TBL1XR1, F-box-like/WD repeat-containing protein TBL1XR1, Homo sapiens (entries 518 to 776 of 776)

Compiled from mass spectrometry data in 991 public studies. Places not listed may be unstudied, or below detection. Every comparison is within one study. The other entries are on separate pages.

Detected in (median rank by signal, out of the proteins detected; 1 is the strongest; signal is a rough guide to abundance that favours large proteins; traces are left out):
QBI-293 cells: no. 3100 of 7000 (1 study)
HUVEC: no. 3000 of 6500 (5 studies, 1300 to 4200)
melanoma: no. 3200 of 7300 (3 studies, 1900 to 3300)
RCC4 cells: no. 3000 of 6300 (1 study)
pancreatic neuroendocrine neoplasm: no. 3100 of 7000 (1 study)
craniopharyngioma: no. 2200 of 3600 (1 study)
aortic endothelial cells: no. 2900 of 6100 (2 studies, 2200 to 3700)
fibroblasts: no. 3100 of 7000 (4 studies, 2600 to 4900)
thoracic aorta: no. 3100 of 6800 (1 study)
OV231 cells: no. 3200 of 7200 (1 study)
iPSC-derived macrophages: no. 3200 of 7200 (2 studies, 3100 to 3300)
CD3+ T cells: no. 2100 of 3100 (1 study)
honeycomb cyst airway: no. 2200 of 3500 (1 study)
intestinal epithelial cell monolayers: no. 2800 of 5500 (1 study)
thyroid gland: no. 2400 of 4100 (2 studies, 2200 to 2600)
92-1 cells: no. 2100 of 2900 (1 study)
brain endothelial cells: no. 3500 of 8500 (1 study)
neutrophils: no. 2200 of 3200 (3 studies, 1200 to 2700)
3D bone model: no. 2200 of 3300 (1 study)
THP-1 cells (Homo sapiens with Mycobacterium marinum): no. 2100 of 3100 (1 study)
jejunal mucosa: no. 3100 of 6400 (1 study)
placental villi (Homo sapiens with Zika virus): no. 2200 of 3200 (1 study)
pancreatic islets: no. 2900 of 5800 (2 studies, 2300 to 3600)
H1299 cells: no. 3300 of 7300 (3 studies, 2200 to 3600)
HEL cells: no. 2900 of 5500 (1 study)
glioblastoma primary cells: no. 2200 of 3200 (1 study)
placental villi: no. 2200 of 3200 (1 study)
HEK293A cells: no. 2600 of 4400 (1 study)
mature monocyte-derived dendritic cells (Homo sapiens with human herpesvirus 1): no. 2400 of 3800 (1 study)
mature monocyte-derived dendritic cells: no. 2400 of 3800 (1 study)
monocyte-derived mature dendritic cells (Homo sapiens with Human alphaherpesvirus 1): no. 2400 of 3900 (1 study)
skin-derived mast cells: no. 2500 of 4100 (1 study)
platelets: no. 2300 of 3500 (3 studies, 1700 to 2400)
dermal microvascular endothelial cells: no. 3200 of 6700 (2 studies, 2600 to 3800)
LUHMES cells: no. 2700 of 4700 (2 studies, 2200 to 3200)
skin: no. 2800 of 5000 (4 studies, 1800 to 3100)
A549 cells (Homo sapiens with Human adenovirus C serotype 5): no. 2900 of 5600 (1 study)
OVCAR-8 cells: no. 3100 of 6000 (1 study)
kidney tubulointerstitium: no. 3200 of 6800 (1 study)
umbilical vein endothelial cells: no. 3000 of 5600 (4 studies, 1200 to 3300)
myoblasts (Homo sapiens with Zika virus): no. 2300 of 3300 (1 study)
monocyte-derived mature dendritic cells: no. 2500 of 3900 (1 study)
myoblasts: no. 2300 of 3400 (1 study)
intestinal organoid monolayers (Homo sapiens with microbial community): no. 3200 of 6300 (1 study)
adrenal gland: no. 3200 of 6300 (3 studies, 1500 to 4100)
bone marrow stromal stem cells: no. 2400 of 3700 (1 study)
MRC-5 cells (Homo sapiens with Simian adenovirus Y25 with Severe acute respiratory syndrome coronavirus 2): no. 3100 of 5900 (1 study)
mesangial cells: no. 3300 of 6800 (1 study)
mature monocyte-derived dendritic cells (Homo sapiens with human herpesvirus 2): no. 2500 of 3800 (1 study)
skull bone marrow: no. 2700 of 4300 (1 study)
liver: no. 2900 of 5100 (7 studies, 1500 to 3800)
HepAD38 cells: no. 2700 of 4400 (1 study)
femoral artery: no. 2500 of 3600 (1 study)
gingival fibroblasts (Homo sapiens with Human alphaherpesvirus 1): no. 2900 of 5200 (1 study)
osteoblasts: no. 3400 of 7100 (1 study)
vertebra: no. 3100 of 5700 (1 study)
iPSC-derived dopaminergic neurons: no. 3800 of 8800 (1 study)
synovial membrane: no. 3400 of 7000 (1 study)
iPSC-derived astrocytes: no. 3400 of 6800 (4 studies, 2300 to 4800)
induced hepatocytes: no. 3200 of 5900 (1 study)
pancreas: no. 3300 of 6300 (2 studies, 2500 to 4000)
exocrine pancreas: no. 3200 of 5800 (2 studies, 2600 to 3700)
CD4+ CAR-T cells: no. 3000 of 5100 (1 study)
cancer-associated fibroblasts: no. 3400 of 6700 (2 studies, 3300 to 3600)
brain organoids (Homo sapiens with Oropouche virus): no. 3000 of 5200 (1 study)
monocyte-derived mature dendritic cells (Homo sapiens with Human alphaherpesvirus 2): no. 2600 of 3900 (1 study)
pelvis bone marrow: no. 3100 of 5500 (1 study)
jejunal enterocytes: no. 3300 of 6200 (1 study)
limbal epithelial stem cells: no. 2700 of 4100 (1 study)
primary hepatocytes: no. 3100 of 5400 (2 studies, 2600 to 3700)
pelvis: no. 3200 of 5400 (1 study)
kidney cortex: no. 2900 of 4600 (2 studies, 1800 to 4100)
HCT-15 cells: no. 3300 of 5900 (2 studies, 2400 to 4200)
B cells: no. 3100 of 4900 (2 studies, 1900 to 4200)
colon goblet cells: no. 3600 of 6800 (1 study)
intermediate monocytes: no. 2800 of 4100 (1 study)
endothelial colony forming cells: no. 4000 of 8300 (1 study)
patient-derived tumoroids: no. 3600 of 6600 (1 study)
liver endothelial cells: no. 4100 of 8400 (1 study)
myocardium: no. 3500 of 6000 (1 study)
kidney endothelial cells: no. 4100 of 8500 (1 study)
dermal lymphatic endothelial cells: no. 3100 of 4600 (1 study)
cardiac endothelial cells: no. 4100 of 8400 (1 study)
SNU-423 cells: no. 3700 of 6600 (1 study)
bone marrow mesenchymal stem cells: no. 3800 of 7100 (1 study)
hippocampus: no. 3100 of 4800 (1 study)
lung endothelial cells: no. 4200 of 8500 (1 study)
cholangiocytes: no. 4000 of 7500 (1 study)
prefrontal cortex: no. 4300 of 8500 (1 study)
brain: no. 3300 of 5100 (1 study)
pleura: no. 3500 of 5500 (1 study)
iPSC-derived endothelial cells: no. 3800 of 6700 (1 study)
LNCaP AI cells: no. 3900 of 6700 (1 study)
right atrium: no. 3400 of 5200 (2 studies, 3300 to 3600)
left atrium: no. 3500 of 5300 (1 study)
blood outgrowth endothelial cells: no. 4500 of 8300 (1 study)
hippocampal graft (Homo sapiens with Mus musculus): no. 4300 of 7600 (1 study)
HFFF2 cells: no. 4100 of 6700 (1 study)
white matter: no. 4200 of 6900 (1 study)
vertebra bone marrow: no. 3700 of 5400 (1 study)
interventricular septum: no. 3700 of 5400 (1 study)
HFFF2 cells (Homo sapiens with Human betaherpesvirus 5): no. 4200 of 6800 (1 study)
proximal tubular epithelial cells: no. 4200 of 6400 (1 study)
placenta barrier model: no. 4800 of 7000 (1 study)

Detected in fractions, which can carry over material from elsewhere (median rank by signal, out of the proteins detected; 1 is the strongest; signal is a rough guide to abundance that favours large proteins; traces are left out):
1411H cells, culture medium: no. 170 of 990 (1 study)
LS1034 cells, culture medium: no. 510 of 5700 (1 study)
SW480 cells, culture medium: no. 660 of 5100 (1 study)
BLaER1 cells, chromatin: no. 640 of 4800 (1 study)
BEAS-2B cells, nucleus: no. 570 of 3600 (1 study)
IMR-90 cells, insoluble fraction: no. 870 of 7300 (1 study)
NCI-H2081 cells, culture medium: no. 400 of 1400 (1 study)
HCC4018 cells, culture medium: no. 420 of 1500 (1 study)
BxPC-3 cells, culture medium: no. 590 of 2600 (1 study)
WI-26 fibroblasts, culture medium: no. 520 of 2000 (1 study)
HEK293F cells, nucleus: no. 840 of 5100 (1 study)
RKO cells, culture medium: no. 640 of 2200 (1 study)
glioblastoma cells, culture medium: no. 670 of 2300 (1 study)
HCT116 cells, culture medium: no. 730 of 2500 (1 study)
rhabdomyosarcoma cells, membranes: no. 1100 of 4500 (1 study)
SU-DHL-5 cells, chromatin: no. 1000 of 3400 (1 study)
HEK293 cells, nucleoplasm: no. 1200 of 4000 (1 study)

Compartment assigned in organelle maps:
nucleus: U2OS cells, NCI-H1975 cells, NCI-H2009 cells, NCI-H727 cells, Flp-In 293 cells, SGBS preadipocytes, THP-1 cells, CFBE41o- cells

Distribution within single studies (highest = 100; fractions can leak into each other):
esophagus cancer cell lines 100, upper aerodigestive tract cancer cell lines 83, bone cancer cell lines 81, biliary tract cancer cell lines 81, down to pleura cancer cell lines 26
HCC1569 cells 100, HCC70 cells 92, HCC1187 cells 79, HCC1937 cells 78, down to MCF7 cells 46
T47D cells 100, SUM149PT cells 95, BT-20 cells 74, HCC38 cells 65, down to CAL-51 cells 39
Kasumi-1 cells 100, MM1 cells 100, RS4;11 cells 97, ME-1 cells 96, down to SD-1 cells 47
RPMI-7951 cells 100, A375 cells 86, G-361 cells 61, SH-4 cells 61, down to SK-MEL-3 cells 38
RCH-ACV cells 100, 697 cells 92, NALL-1 cells 88, MN-60 cells 85, down to CCRF-SB cells 46
KYSE-270 cells 100, SU.86.86 cells 51, TT cells 24, COR-L24 cells 19
fractions of trophectoderm stem cells: nanovesicles 100, whole 48
CAL-33 cells 100, Jurkat cells 78, SK-N-AS cells 47, HEK293T cells 22
RPE1 cells 100, HCT116 cells 72, U2OS cells 66, HEK293T cells 33
SNU-387 cells 100, Hep3B cells 86, PH5CH hepatocytes 83, HuH-6 cells 64, down to PLC/PRF/5 cells 8
A431 cells 100, BLM cells 98, SK-MEL-2 cells 89, Jurkat cells 89, down to NCI-H2030 cells 48
AsPC-1 cells 100, SW1990 cells 97, Panc 10.05 cells 87, HPAC cells 49, down to PANC-1 cells 35
Jurkat cells 100, K562 cells 62, RKO cells 55, GAMG cells 46, down to LNCaP cells 16
SNU-387 cells 100, Hep3B cells 87, PH5CH cells 84, Huh-6 cells 65, down to PLC/PRF/5 cells 9
GIN31 cells 100, GIN8 cells 90, GIN28 cells 47, astrocytes 27
NIH:OVCAR-3 cells 100, KURAMOCHI cells 78, JHOC-5 cells 73, OVSAHO cells 65, down to A2780 cells 41
NOMO-1 cells 100, MOLM-16 cells 83, K562 cells 47

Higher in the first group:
laser-microdissected epithelial cells from human fallopian tube lesions and high-grade serous carcinoma | invasive carcinoma vs FOXJ1-negative epithelium | 1.6-fold (n=6)
crude chromatin fraction of human HEK293 cells | heat shock vs control | 2.6-fold (n=3)
crude chromatin fraction of human HEK293 cells | heat shock followed by recovery vs control | 1.8-fold (n=3)
day-12 induced neurons derived from human H9 embryonic stem cells | ATG12 knockout vs wild type | 1.4-fold (n=3)
human induced pluripotent stem cells 201B7 vs human dermal fibroblasts HDF1388 in culture | iPSC 201B7 vs parental dermal fibroblasts | 1.6-fold (n=3)
small extracellular vesicles from the supernatant of human iPSC-derived astrocytes | JC polyomavirus infection (day 28) vs mock infection | quantified only in JCPyV D28 (n=4)
human Ff-I01 iPSCs differentiated into hepatocyte-like cells in 2D culture | day 4 of differentiation vs day 0 iPSCs | 1.4-fold (n=2)
liver tissue from patients with hepatocellular carcinoma | hepatocellular carcinoma tumor vs adjacent non-tumor tissue | 2.6-fold (n=124)
early-stage non-small cell lung cancer tumours | squamous cell carcinoma vs adenocarcinoma | 1.3-fold (n=32)
early-stage non-small cell lung cancer tumours | large cell neuroendocrine carcinoma vs adenocarcinoma | 1.4-fold (n=10)
human MCF7 breast cancer cells | tamoxifen-resistant (TAMR) vs parental, both serum-starved and unstimulated | 1.7-fold (n=3)
human MDA-MB-231 triple-negative breast cancer cells | cisplatin-resistant vs cisplatin-sensitive | 1.7-fold (n=3)
formalin-fixed paraffin-embedded pancreas tissue from people | acinar cell carcinoma vs normal | 1.6-fold (n=9)
formalin-fixed paraffin-embedded pancreas tissue from people | pancreatoblastoma vs normal | 2-fold (n=9)
formalin-fixed paraffin-embedded pancreas tissue from people | pancreatic ductal adenocarcinoma vs normal | 2-fold (n=9)
full-thickness skin biopsies from leg wounds of healthy older adults | 2 days after wounding vs 1 day after wounding | 1.4-fold (n=14)
culture supernatant of human THP-1 cells | TNF plus cycloheximide (24 h) vs before treatment | 1.9-fold (n=4)

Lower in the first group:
migrasomes purified from human 786-O renal carcinoma cells | ITM2B knockdown vs control | 1.6-fold (n=3)
human A549 cells with doxycycline-induced expression of a V5-tagged protein | interferon alpha (500 U/mL, 16 h) vs untreated, in eGFP-expressing cells | 1.6-fold (n=3)
human A549 cells | influenza A virus infection (18 h) vs mock | 1.5-fold (n=3)
primary B cells isolated from human peripheral blood and cultured | EBV infection (7 days) vs uninfected | 1.5-fold (n=3)
primary B cells isolated from human peripheral blood and cultured | EBV infection (14 days) vs uninfected | 1.9-fold (n=3)
chromatin fraction of human BLaER1 cells | 24 h after induction vs uninduced, both DMSO vehicle | 1.9-fold (n=3)
colorectal cancer patient-derived organoid cells expanded in culture | interferon gamma (600 ng/ml, 48 h) vs DMSO vehicle control | 1.4-fold (n=3)
10-week cortical organoids differentiated from human induced pluripotent stem cells vs human induced pluripotent stem cells (UCLiOO017-A-1 line) | cortical organoids (IDMA medium) vs undifferentiated iPSCs | 2.2-fold (n=3)
10-week cortical organoids differentiated from human induced pluripotent stem cells vs human induced pluripotent stem cells (UCLiOO017-A-1 line) | cortical organoids (BrainPhys medium) vs undifferentiated iPSCs | 4.2-fold (n=3)
human neocortex-derived neuroepithelial stem cell cultures | 60 days of differentiation vs undifferentiated stem cells | 3.6-fold (n=3)
human neocortex-derived neuroepithelial stem cell cultures | 90 days of differentiation vs undifferentiated stem cells | 4.6-fold (n=3)
conditioned medium of human DiFi colorectal cancer cells | 3D bioreactor vs 2D plate culture, supermeres | quantified only in Supermere 2D (n=3)
normal human epidermal keratinocytes cultured from neonatal foreskin | Q-VD-OPh vs DMSO vehicle | 4.3-fold (n=3)
human EW-3 Ewing sarcoma cells with doxycycline-inducible EWSR1-ERG shRNA | doxycycline-induced EWSR1-ERG knockdown vs untreated | 1.6-fold (n=3)
human GSC456 glioblastoma stem cells | YRDC knockdown vs control knockdown, both in high threonine medium | 1.3-fold (n=4)
CD34-positive hematopoietic stem cells from mobilized peripheral blood of healthy donors, expanded in vitro | 14 days on 3D PDMS scaffolds vs day 0 | 1.7-fold (n=4)
human hematopoietic stem cells cultured ex vivo | day 11 vs day 7 of culture | 2.2-fold (n=4)
human induced pluripotent stem cells undergoing hepatogenic differentiation | day 12 of hepatogenic differentiation vs day 0 undifferentiated | 1.9-fold (n=4)
human hTERT RPE-1 retinal pigment epithelial cells | ionizing radiation-induced senescence vs proliferating cells | 2.2-fold (n=4)
human imBMEP-A immortalized bone marrow erythroid progenitor cells | day 7 vs day 0 of differentiation | 5.4-fold (n=8)
human iPSC-derived NGN2-induced glial-free excitatory neurons (igNeurons) differentiated from iPSCs | 9 days of differentiation vs undifferentiated iPSCs | 2.4-fold (n=3)
human iPSC-derived NGN2-induced glial-free excitatory neurons (igNeurons) differentiated from iPSCs | day 40 neurons vs undifferentiated iPSCs | 5.3-fold (n=3)
human iPSC-derived cells carrying doxycycline-inducible NGN2, cultured feeder-free | day 7 of neuronal induction vs undifferentiated iPSCs | 1.6-fold (n=3)
human iPSC-derived cells carrying doxycycline-inducible NGN2, cultured feeder-free | day 14 of neuronal induction vs undifferentiated iPSCs | 2.2-fold (n=3)
human KOLF2.1J iPSCs differentiated into neurons in culture | day 14 of neuronal differentiation vs undifferentiated iPSCs | 1.9-fold (n=5)
human KOLF2.1J iPSCs differentiated into neurons in culture | day 28 of neuronal differentiation vs undifferentiated iPSCs | 1.5-fold (n=5)
human Ff-I01 iPSCs differentiated into hepatocyte-like cells in 2D culture | day 13 of differentiation vs day 0 iPSCs | 1.4-fold (n=3)
human Ff-I01 iPSCs differentiated into hepatocyte-like cells in 2D culture | day 17 of differentiation vs day 0 iPSCs | 1.5-fold (n=2)
human Ff-I01 iPSCs differentiated into hepatocyte-like cells in 2D culture | day 21 of differentiation vs day 0 iPSCs | 1.5-fold (n=3)
human K029A melanoma cells | chronic BRAF-inhibitor resistant vs parental, both DMSO-treated | 1.7-fold (n=3)
immortalized human KM155C25 skeletal muscle satellite cells | differentiation day 3 (72 h) vs proliferating myoblasts (day -1) | 1.3-fold (n=3)
fresh-frozen tumour tissue from patients with liver or bile duct cancers | hepatocellular carcinoma vs intrahepatic cholangiocarcinoma on normal liver | 5.3-fold (n=6)
human LNCaP prostate cancer cells vs human RWPE-1 benign prostate epithelial cells | LNCaP prostate cancer cells vs benign RWPE-1 cells, both in MEM | 1.6-fold (n=3)
human LNCaP cells | compound T (48 h) vs DMSO | 1.6-fold (n=3)
human MDA-MB-231 breast cancer cells | palbociclib (7 days) vs DMSO, in serum-containing medium | 1.6-fold (n=2)
human MDA-MB-231 breast cancer cells | palbociclib (7 days) vs DMSO, serum-free medium for the last 24 h | 1.6-fold (n=3)
serum-free culture medium of human MDA-MB-231 breast cancer cells | palbociclib (7 days) vs DMSO | 1.4-fold (n=3)
human MDA-MB-435 cells | CPYPP (10 µM, 24 h) vs untreated | 2.4-fold (n=2)
pancreatic cells differentiated in vitro from human embryonic stem cell line HUES8 | day 59 duct-like organoids vs day 13 pancreatic progenitors | 1.3-fold (n=3)
human ReNcell neural stem cells differentiated into neurons | day 8 vs day 0 of neuronal induction, 2D culture | 1.5-fold (n=2)
human ReNcell neural stem cells differentiated into neurons | day 18 vs day 0 of neuronal induction, 2D culture | 1.8-fold (n=2)
human ReNcell neural stem cells differentiated into neurons | day 3 vs day 0 of neuronal induction, 3D culture | 1.5-fold (n=2)
human ReNcell neural stem cells differentiated into neurons | day 8 vs day 0 of neuronal induction, 3D culture | 1.7-fold (n=2)
human ReNcell neural stem cells differentiated into neurons | day 18 vs day 0 of neuronal induction, 3D culture | 2.2-fold (n=2)
in vitro differentiated human SGBS adipocytes | 10 µM TBBPA vs DMSO (8 days) | 1.7-fold (n=4)
human SH-SY5Y neuroblastoma cells | differentiated vs undifferentiated, wild type | 1.7-fold (n=3)
human SUM159 breast cancer cells | MZ1-resistant vs parental | 1.8-fold (n=4)
human U1 promonocytic cells latently infected with HIV-1 | DON plus prostratin vs untreated | 1.4-fold (n=3)
human U251 glioblastoma cells under continuous temozolomide treatment | temozolomide for 6 days vs untreated | 1.7-fold (n=5)
human U251 glioblastoma cells under continuous temozolomide treatment | temozolomide for 10 days vs untreated | 1.6-fold (n=5)
extracellular vesicles from human U266 multiple myeloma cells vs extracellular vesicles from human MM.1s multiple myeloma cells | U266 EVs vs MM.1s EVs | 4-fold (n=3)
human WI-38 fibroblast cells | aging vs control | 2.3-fold

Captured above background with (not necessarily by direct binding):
RIME pull-downs from human 42D enzalutamide-resistant prostate cancer cells | ARNTL pull-down vs IgG, enzalutamide-resistant 42D cells | 3.3-fold (n=4)
streptavidin pull-downs of biotinylated proteins from human AD-293 cells transiently expressing BirA* fusions, grown with biotin | BirA*-TLK2 pull-down vs BirA* alone | 2.5-fold (n=9)
human cerebrospinal fluid peptides in the flow-through of mixed-mode anion exchange glycopeptide enrichment | nanoparticle set B enrichment vs no nanoparticles | quantified only in Nanoparticle B (n=2)
miniTURBO proximity-labeling pull-downs from human cells stably expressing HA-miniTURBO constructs | N-terminally tagged ATG13 proximity labeling vs HA-miniTURBO-GFP | 2.2-fold (n=3)
anti-EZH2 pull-downs from human DIPG007 diffuse midline glioma cells vs anti-IgG control pull-downs from human DIPG007 diffuse midline glioma cells | EZH2 pull-down vs IgG control | quantified only in EZH2 IP (n=3)
anti-RING1B pull-downs from human fibroblasts vs anti-IgG pull-downs from human fibroblasts | RING1B pull-down vs IgG control, quiescent cells | quantified only in Quiescent RING1B (n=3)
BioID streptavidin pull-downs of BirA*-GR from human Flp-In T-REx 293 cells vs streptavidin pull-downs of BirA* control from human Flp-In T-REx 293 cells | BirA*-GR pull-down vs BirA* alone, both with dexamethasone | 16-fold (n=2)
chromatin immunoprecipitates from doxycycline-induced human H9-TCF7L1 embryonic stem cells | anti-FLAG (FLAG-TCF7L1) pull-down vs IgG control | 35-fold (n=3)
anti-HA pull-downs from formaldehyde-crosslinked human HAP1 cells | SRBD1-HA pull-down vs parental cells without HA tag | 3.4-fold (n=4)
human 293T cells expressing APEX2 alone or APEX2-tagged ER exit site components | APEX2-SEC13 vs APEX2 alone, in TECPR2 mutant cells | quantified only in MUT SEC13 (n=4)
anti-GATA4 pull-downs from nuclear extracts of human iPSC-derived cardiac progenitors | anti-GATA4 pull-down from wild-type vs GATA4-knockout cells | quantified only in wild type (n=3)
centrosome-bait immunoprecipitates from iPSC-derived human neural stem cells (day 15) | CDK5RAP2 pull-down vs no-antibody control, DMSO-treated | quantified only in CDK5RAP2 DMSO (n=4)
RIME pull-downs from human LNCaP prostate cancer cells | ARNTL pull-down vs IgG, cells in FBS | 2.2-fold (n=4)
RIME pull-downs from human LNCaP prostate cancer cells | ARNTL pull-down vs IgG, cells treated with enzalutamide for 48 h | 3.5-fold (n=4)
RIME pull-downs from human MCF7 cells | anti-ER pull-down vs rabbit IgG, both DMSO-treated | 11-fold (n=4)
RIME pull-downs from human MCF7 cells | anti-ER pull-down vs rabbit IgG, both Nutlin-treated | 11-fold (n=4)
streptavidin pull-downs of biotinylated proteins from human MRC-5/hTERT lung fibroblasts expressing TurboID fusions | IRF9-TurboID vs TurboID-GFP, both with IFN-α2 for 20 min | quantified only in IRF9 20 min (n=3)
neutravidin pull-downs of biotinylated proteins from human NB4 cells expressing BirA ligase | C/EBPα p42-BirA vs BirA alone | 13-fold (n=8)
neutravidin pull-downs of biotinylated proteins from human NB4 cells expressing BirA ligase | C/EBPα p30-BirA vs BirA alone | 5.3-fold (n=4)
streptavidin bead pull-downs from human ovarian cancer epithelial cell lysate | vA-202 lncRNA pull-down vs beads-only control | quantified only in vA-202 RNA (n=3)
BioID proximity-labelled proteins from human T-REx HEK293 cells | NS5 BioID vs negative control | 7.2-fold (n=4)
anti-ARID1A co-immunoprecipitations from human UROtsa urothelial cells | ARID1A antibody pull-down vs IgG control | 2.9-fold (n=3)
RIME chromatin pull-downs from human VCaP cells | SUMO2/3 pull-down vs IgG control pull-down, vehicle-treated | 24-fold (n=3)
RIME chromatin pull-downs from human VCaP cells | AR pull-down vs normal rabbit serum control pull-down, both with DHT for 2 h | quantified only in AR DMSO DHT (n=3)

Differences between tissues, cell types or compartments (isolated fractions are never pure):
Homo sapiens | blood outgrowth endothelial cells vs umbilical vein endothelial cells, both untreated | 2.1-fold lower (n=3)
Homo sapiens CD4+ T cells | nucleus vs cytosol, resting cells | 1.9-fold higher (n=3)
cortical brain tissue of healthy adult humans | isolated cerebral vessels vs bulk cortical tissue | 2.2-fold higher (n=4)
Homo sapiens cultured cells | nucleus vs cytoplasm in mock-infected cells | 2.5-fold higher (n=4)
conditioned medium of human DiFi colorectal cancer cells | supermeres vs extracellular vesicle pellet, 2D culture | 2.8-fold higher (n=3)
conditioned medium of human DiFi colorectal cancer cells | supermeres vs extracellular vesicle pellet, 3D culture | quantified only in EV pellet 3D (n=3)
Homo sapiens foreskin fibroblasts | nuclear vs cytoplasmic fraction, mock-infected | 4.6-fold higher (n=3)
Homo sapiens HEK293F cells | nuclear fraction vs cytoplasmic fraction | 13-fold higher (n=4)
human HEK293T cells expressing cleavable epitope-tagged REEP5 | microsomes vs cell lysate | 1.3-fold lower (n=3)
Homo sapiens | HepG2 cells vs PH5CH hepatocytes | 2-fold lower (n=3)
Homo sapiens | HT-29 cells vs iPSCs | 1.7-fold higher (n=3)
Homo sapiens | HUVECs vs iPSCs | 2.2-fold lower (n=3)
Homo sapiens iPSC-derived cortical neurons | neurites vs somata, wild-type ZNF804A | 2.5-fold lower (n=5)
Homo sapiens | KURAMOCHI vs CAOV3 cells | 1.7-fold higher (n=6)
sorted cells of the IDH1-mutant astrocytoma-derived line LGG275 after growth factor withdrawal | CD44-negative GLAST-negative oligodendrocyte-like cells vs CD44-positive GLAST-positive astrocyte-like cells | 2.2-fold higher (n=3)
Homo sapiens | hSYN1::dTomato+ neurons vs SOX2::EGFP+ progenitors at day 60 | 1.5-fold lower (n=3)
Homo sapiens | hSYN1::dTomato+ neurons vs SOX2::EGFP+ progenitors at day 90 | 1.5-fold lower (n=3)
Homo sapiens | PC3 vs 22RV1 cells, both vehicle controls in full medium | 2.3-fold higher (n=2)
Homo sapiens | RKO cells vs iPSCs | 1.7-fold higher (n=3)
Homo sapiens trophectoderm stem cells | extruded nanovesicles vs whole cell lysate | 1.8-fold higher (n=5)

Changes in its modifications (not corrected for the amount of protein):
K102 acetylation (Q9BZK7): human HAP1 cells | HDAC3 knockout with catalytically inactive HDAC3 vs wild type | 2.6-fold higher (n=3)
K102 acetylation (Q9BZK7): human JJN3 multiple myeloma cells | KANSL2 knockout vs wild type | 1.5-fold higher (n=4)
S123 phosphorylation (Q9BZK7): human PANC-1 pancreatic carcinoma cells | vvDD-IL2 vaccinia virus infection vs mock | 1.4-fold higher (n=4)
Y446 phosphotyrosine (Q9BZK7): human TMD8 lymphoma cells expressing BTK | BTK L528W vs wild-type BTK, both DMSO-treated | 1.9-fold lower (n=2)
Y446 phosphotyrosine (Q9BZK7): human TMD8 lymphoma cells expressing BTK | pirtobrutinib vs DMSO in wild-type BTK cells | 2.1-fold lower (n=2)
Y446 phosphotyrosine (Q9BZK7): human TMD8 lymphoma cells expressing BTK | pirtobrutinib vs DMSO in BTK L528W cells | 4.4-fold lower (n=3)